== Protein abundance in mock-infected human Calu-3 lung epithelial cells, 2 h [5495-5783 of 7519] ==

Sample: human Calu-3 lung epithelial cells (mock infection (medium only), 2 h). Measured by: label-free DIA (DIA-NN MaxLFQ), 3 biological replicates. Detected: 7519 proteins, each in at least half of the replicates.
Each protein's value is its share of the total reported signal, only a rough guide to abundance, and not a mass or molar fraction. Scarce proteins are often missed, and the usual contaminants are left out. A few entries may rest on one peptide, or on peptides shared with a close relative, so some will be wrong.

5495. GRK6 [P43250]  11 ppm
5496. CYTH2 [Q99418]  11 ppm
5497. UTP11 [Q9Y3A2]  11 ppm
5498. XYLT2 [Q9H1B5]  11 ppm
5499. TMEM192 [Q8IY95]  11 ppm
5500. CEP89 [Q96ST8]  11 ppm
5501. DLG5 [Q8TDM6]  11 ppm
5502. VPS37C [A5D8V6]  11 ppm
5503. UBE2F [Q969M7]  11 ppm
5504. CADM4 [Q8NFZ8]  11 ppm
5505. POGLUT1 [Q8NBL1]  11 ppm
5506. LRP10 [Q7Z4F1]  11 ppm
5507. IGFBP2 [P18065]  11 ppm
5508. ZNF318 [Q5VUA4]  11 ppm
5509. PIGG [Q5H8A4]  11 ppm
5510. SVIP [Q8NHG7]  11 ppm
5511. PALM3 [A6NDB9]  11 ppm
5512. SYTL4 [Q96C24]  11 ppm
5513. SLC35A1 [P78382]  11 ppm
5514. CNNM3 [Q8NE01]  11 ppm
5515. FCSK [Q8N0W3]  11 ppm
5516. ADGRL2 [O95490]  11 ppm
5517. CHRND [B4DKT6]  11 ppm
5518. CDC6 [Q99741]  11 ppm
5519. MPHOSPH6 [Q99547]  11 ppm
5520. LRRC41 [Q15345]  11 ppm
5521. ADGRG6 [Q86SQ4]  11 ppm
5522. NVL [O15381]  11 ppm
5523. MAFK [O60675]  11 ppm
5524. REL [Q04864]  11 ppm
5525. SULF2 [Q8IWU5]  11 ppm
5526. CMIP [Q8IY22]  11 ppm
5527. WDR45 [Q9Y484]  11 ppm
5528. CHPF2 [Q9P2E5]  11 ppm
5529. NFKBIE [O00221]  11 ppm
5530. CHD8 [Q9HCK8]  11 ppm
5531. MMP15 [P51511]  11 ppm
5532. RNASEH2B [Q5TBB1]  11 ppm
5533. FEZ2 [Q9UHY8]  11 ppm
5534. TNFRSF11A [Q9Y6Q6]  11 ppm
5535. HIRA [P54198]  11 ppm
5536. ENDOG [Q14249]  11 ppm
5537. USP40 [Q9NVE5]  11 ppm
5538. ZZEF1 [O43149]  11 ppm
5539. RBSN [Q9H1K0]  11 ppm
5540. TRIM13 [O60858]  11 ppm
5541. RBM45 [Q8IUH3]  11 ppm
5542. LRRD1 [A4D1F6]  11 ppm, seen in 2 of 3
5543. TMEM102 [Q8N9M5]  11 ppm
5544. RBKS [Q9H477]  11 ppm
5545. NPEPL1 [Q8NDH3]  11 ppm
5546. RIPOR1 [Q6ZS17]  11 ppm
5547. CYP4F11 [Q9HBI6]  11 ppm
5548. C4orf33 [Q8N1A6]  11 ppm
5549. TTC6 [G3V3A5]  11 ppm
5550. INTS4 [Q96HW7]  11 ppm
5551. RNF2 [Q99496]  11 ppm
5552. CAAP1 [Q9H8G2]  11 ppm
5553. PTGFRN [Q9P2B2]  11 ppm
5554. PHF2 [O75151]  11 ppm
5555. EPN3 [Q9H201]  11 ppm
5556. ENTPD4 [Q9Y227]  11 ppm
5557. TRIT1 [Q9H3H1]  11 ppm
5558. CPM [P14384]  11 ppm
5559. HNF4A [P41235]  11 ppm
5560. WDR24 [Q96S15]  11 ppm
5561. DCAF11 [Q8TEB1]  11 ppm
5562. CACNA2D1 [P54289]  11 ppm
5563. HOMER3 [Q9NSC5]  11 ppm
5564. ERCC1 [P07992]  11 ppm
5565. WASH6P [Q9NQA3]  11 ppm
5566. SPDL1 [Q96EA4]  11 ppm
5567. CDR2L [Q86X02]  11 ppm
5568. DUS1L [Q6P1R4]  11 ppm
5569. TLCD4 [Q96MV1]  11 ppm
5570. TBC1D22B [Q9NU19]  11 ppm
5571. ABHD12 [Q8N2K0]  11 ppm
5572. SPIRE1 [Q08AE8]  11 ppm
5573. SHCBP1 [Q8NEM2]  11 ppm
5574. TUSC2 [O75896]  11 ppm
5575. DNAJC18 [Q9H819]  11 ppm, seen in 2 of 3
5576. GCFC2 [P16383]  11 ppm
5577. ATP13A3 [Q9H7F0]  11 ppm
5578. TGFB1I1 [O43294]  11 ppm
5579. CAMKK2 [Q96RR4]  11 ppm
5580. UBE3B [Q7Z3V4]  11 ppm
5581. SMAD4 [Q13485]  11 ppm
5582. PLA2G15 [Q8NCC3]  11 ppm
5583. ATXN1L [P0C7T5]  11 ppm
5584. KDM4A [O75164]  11 ppm
5585. RBM19 [Q9Y4C8]  11 ppm
5586. CMPK2 [Q5EBM0]  11 ppm
5587. DUSP14 [O95147]  11 ppm
5588. ZNF264 [O43296]  11 ppm
5589. LRSAM1 [Q6UWE0]  11 ppm
5590. NHEJ1 [Q9H9Q4]  11 ppm
5591. PRIM2 [P49643]  11 ppm
5592. HYCC2 [Q8IXS8]  11 ppm
5593. RAF1 [P04049]  11 ppm
5594. PPP1R37 [O75864]  11 ppm
5595. SLC39A7 [Q92504]  11 ppm, seen in 2 of 3
5596. PDE3A [Q14432]  11 ppm
5597. RBMX2 [Q9Y388]  11 ppm
5598. STX18 [Q9P2W9]  11 ppm
5599. GPATCH8 [Q9UKJ3]  11 ppm
5600. GLCE [O94923]  11 ppm
5601. GRAMD4 [Q6IC98]  11 ppm
5602. PI4KB [Q9UBF8]  11 ppm
5603. SLC25A32 [Q9H2D1]  11 ppm
5604. DOCK1 [Q14185]  11 ppm
5605. DSN1 [Q9H410]  11 ppm
5606. CDH3 [P22223]  11 ppm
5607. MRTFA [W0Z7M9]  11 ppm
5608. RPUSD3 [Q6P087]  11 ppm
5609. PRKCG [P05129]  11 ppm
5610. GRAMD2B [Q96HH9]  11 ppm
5611. HOMER2 [Q9NSB8]  11 ppm
5612. PPP2R1B [P30154]  11 ppm
5613. CEBPE [Q15744]  11 ppm, seen in 2 of 3
5614. PLEKHA3 [Q9HB20]  11 ppm
5615. IFI27 [P40305]  11 ppm
5616. TTC13 [Q8NBP0]  11 ppm
5617. PLD1 [Q13393]  11 ppm
5618. USP33 [Q8TEY7]  11 ppm
5619. CDC23 [Q9UJX2]  10 ppm
5620. RALBP1 [Q15311]  10 ppm
5621. DAPK3 [O43293]  10 ppm
5622. POGK [Q9P215]  10 ppm
5623. METTL8 [B3KW44]  10 ppm
5624. UGCG [Q16739]  10 ppm
5625. YEATS2 [Q9ULM3]  10 ppm
5626. MGME1 [Q9BQP7]  10 ppm
5627. AGAP1 [Q9UPQ3]  10 ppm
5628. DVL2 [O14641]  10 ppm
5629. CCDC127 [Q96BQ5]  10 ppm
5630. C7orf25 [Q9BPX7]  10 ppm
5631. PTPRA [P18433]  10 ppm
5632. RAB11FIP5 [Q9BXF6]  10 ppm
5633. CKAP2 [Q8WWK9]  10 ppm
5634. KLHL7 [Q8IXQ5]  10 ppm
5635. CHUK [O15111]  10 ppm
5636. PRCP [P42785]  10 ppm
5637. METTL5 [Q9NRN9]  10 ppm
5638. SMIM12 [Q96EX1]  10 ppm
5639. EYA4 [O95677]  10 ppm
5640. TSKU [Q8WUA8]  10 ppm
5641. ZFP36L2 [P47974]  10 ppm
5642. PCMTD1 [Q96MG8]  10 ppm
5643. CASKIN2 [Q8WXE0]  10 ppm
5644. MRPS18A [Q9NVS2]  10 ppm
5645. TRIM65 [Q6PJ69]  10 ppm
5646. XYLB [O75191]  10 ppm
5647. CHPT1 [Q8WUD6]  10 ppm
5648. CRYL1 [Q9Y2S2]  10 ppm
5649. JMJD4 [Q9H9V9]  10 ppm
5650. SLC6A9 [B7Z3A9]  10 ppm
5651. OTUD4 [Q01804]  10 ppm
5652. INTS14 [Q96SY0]  10 ppm
5653. CBLB [Q13191]  10 ppm
5654. KIF1C [O43896]  10 ppm
5655. METTL14 [Q9HCE5]  10 ppm
5656. NFXL1 [Q6ZNB6]  10 ppm
5657. DCAKD [Q8WVC6]  10 ppm
5658. BTN2A1 [Q7KYR7]  10 ppm
5659. MPHOSPH8 [Q99549]  10 ppm
5660. MTMR14 [Q8NCE2]  10 ppm
5661. SCAF11 [Q99590]  10 ppm
5662. SMC6 [Q96SB8]  10 ppm
5663. POMGNT2 [Q8NAT1]  10 ppm
5664. TONSL [Q96HA7]  10 ppm
5665. XPR1 [Q9UBH6]  10 ppm
5666. CLK3 [P49761]  10 ppm
5667. ZWINT [O95229]  10 ppm
5668. TBPL1 [P62380]  10 ppm
5669. CARD19 [Q96LW7]  10 ppm
5670. TSHR [P16473]  10 ppm
5671. FAM83F [Q8NEG4]  10 ppm
5672. NEB [P20929]  10 ppm
5673. TYW5 [A2RUC4]  10 ppm
5674. FBXO28 [Q9NVF7]  10 ppm
5675. UBE2G1 [P62253]  10 ppm
5676. C2orf49 [Q9BVC5]  10 ppm
5677. SMC5 [Q8IY18]  10 ppm
5678. FHIT [P49789]  10 ppm
5679. ELAC1 [Q9H777]  10 ppm
5680. CENPC [Q03188]  10 ppm
5681. ST7 [Q9NRC1]  10 ppm
5682. KATNA1 [O75449]  10 ppm
5683. PDCL [Q13371]  10 ppm
5684. SH3BP5L [Q7L8J4]  10 ppm
5685. TMEM184A [Q6ZMB5]  10 ppm
5686. SLC9A6 [Q92581]  10 ppm
5687. SLC35E1 [Q96K37]  10 ppm
5688. PWWP2A [Q96N64]  10 ppm
5689. TMCC1 [O94876]  10 ppm
5690. FARP2 [H7C3M7]  10 ppm
5691. OXR1 [Q8N573]  10 ppm
5692. MORC3 [Q14149]  10 ppm
5693. ZNF384 [Q8TF68]  10 ppm
5694. FOSL2 [P15408]  10 ppm
5695. LSM5 [Q9Y4Y9]  10 ppm
5696. ORC1 [Q13415]  10 ppm
5697. BOLA3 [Q53S33]  10 ppm, seen in 2 of 3
5698. STX17 [P56962]  10 ppm, seen in 2 of 3
5699. LPCAT2 [Q7L5N7]  10 ppm
5700. NCAPG2 [Q86XI2]  10 ppm
5701. TM7SF3 [Q9NS93]  10 ppm
5702. RAI1 [Q7Z5J4]  10 ppm
5703. KIF21A [H0YIM6]  10 ppm
5704. METTL2B [Q6P1Q9]  10 ppm
5705. AKAP11 [Q9UKA4]  10 ppm
5706. AFAP1 [Q8N556]  10 ppm
5707. TIMM9 [Q9Y5J7]  10 ppm, seen in 2 of 3
5708. OR10J6P [Q8NGY7]  10 ppm
5709. PLAUR [Q03405]  10 ppm
5710. TMEM168 [Q9H0V1]  10 ppm
5711. ANGEL2 [Q5VTE6]  10 ppm
5712. FAM110C [Q1W6H9]  10 ppm
5713. DDA1 [Q9BW61]  10 ppm
5714. CSNK1G1 [Q9HCP0]  10 ppm
5715. MCOLN3 [Q8TDD5]  10 ppm
5716. TUBGCP3 [Q96CW5]  10 ppm
5717. DMXL2 [Q8TDJ6]  10 ppm, seen in 2 of 3
5718. EHF [Q9NZC4]  10 ppm
5719. INO80E [Q8NBZ0]  10 ppm
5720. FHIP1B [Q8N612]  10 ppm
5721. C1orf174 [Q8IYL3]  10 ppm
5722. CRYBG2 [Q8N1P7]  9.9 ppm
5723. MT-ND3 [P03897]  9.9 ppm
5724. MSRB2 [Q9Y3D2]  9.9 ppm
5725. PPP1R3F [Q6ZSY5]  9.9 ppm
5726. POLR3D [P05423]  9.9 ppm
5727. GPRASP2 [Q96D09]  9.9 ppm
5728. MACO1 [Q8N5G2]  9.9 ppm
5729. MED16 [Q9Y2X0]  9.9 ppm
5730. OMA1 [Q96E52]  9.9 ppm
5731. APTX [Q7Z2E3]  9.9 ppm
5732. BNIP2 [Q12982]  9.9 ppm
5733. ARID1B [Q8NFD5]  9.9 ppm
5734. SIRT6 [Q8N6T7]  9.9 ppm
5735. RASSF7 [Q02833]  9.9 ppm
5736. SAMD1 [Q6SPF0]  9.9 ppm
5737. INO80C [Q6PI98]  9.9 ppm
5738. F2RL1 [P55085]  9.9 ppm
5739. Mgu [P10746]  9.8 ppm
5740. LMBRD2 [Q68DH5]  9.8 ppm
5741. PRR36 [Q9H6K5]  9.8 ppm
5742. TIMP3 [P35625]  9.8 ppm
5743. RABGEF1 [Q9UJ41]  9.8 ppm
5744. CES3 [Q6UWW8]  9.8 ppm
5745. PHKA1 [P46020]  9.8 ppm
5746. PHC2 [Q8IXK0]  9.8 ppm
5747. SPATA20 [Q8TB22]  9.8 ppm
5748. BCAP29 [Q9UHQ4]  9.8 ppm
5749. CTU1 [Q7Z7A3]  9.8 ppm
5750. POMK [Q9H5K3]  9.8 ppm
5751. MFSD3 [Q96ES6]  9.8 ppm
5752. BLOC1S3 [Q6QNY0]  9.8 ppm
5753. CEP55 [Q53EZ4]  9.8 ppm
5754. SAV1 [Q9H4B6]  9.8 ppm
5755. ABCC4 [O15439]  9.8 ppm
5756. TMBIM6 [P55061]  9.8 ppm
5757. SLC26A2 [P50443]  9.8 ppm
5758. ACOT11 [Q8WXI4]  9.7 ppm
5759. CEP43 [O95684]  9.7 ppm
5760. SPOUT1 [Q5T280]  9.7 ppm
5761. ATF6B [Q99941]  9.7 ppm
5762. IRF9 [Q00978]  9.7 ppm
5763. CBL [P22681]  9.7 ppm
5764. CHAF1B [Q13112]  9.7 ppm
5765. EPN2 [O95208]  9.7 ppm
5766. NUSAP1 [Q9BXS6]  9.7 ppm
5767. SRGAP2 [O75044]  9.7 ppm
5768. ELMSAN1 [A0A1C7CYX1]  9.7 ppm
5769. DENND6A [Q8IWF6]  9.7 ppm
5770. SRGAP1 [Q7Z6B7]  9.7 ppm
5771. PLPP5 [Q8NEB5]  9.7 ppm, seen in 2 of 3
5772. ARMH3 [Q5T2E6]  9.7 ppm
5773. ZNF281 [Q9Y2X9]  9.7 ppm
5774. UQCR11 [O14957]  9.7 ppm
5775. KDM5C [P41229]  9.6 ppm
5776. MEF2D [Q14814]  9.6 ppm
5777. DMTN [Q08495]  9.6 ppm
5778. BLOC1S4 [Q9NUP1]  9.6 ppm
5779. WIZ [O95785]  9.6 ppm
5780. NDC80 [O14777]  9.6 ppm
5781. UGGT2 [Q9NYU1]  9.6 ppm
5782. PIK3CA [P42336]  9.6 ppm
5783. ECHDC3 [Q96DC8]  9.6 ppm